== Isovaleryl-CoA ==

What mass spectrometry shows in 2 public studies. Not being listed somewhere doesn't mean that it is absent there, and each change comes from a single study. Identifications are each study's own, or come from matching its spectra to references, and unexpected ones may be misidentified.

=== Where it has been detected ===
larva (Danio rerio); 1 study
liver (Mus musculus); 1 study

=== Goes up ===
CID661578 (10 µM, 24 h) vs DMSO [whole 5 dpf zebrafish larvae (pools of 10)]: 3.9× (n=6)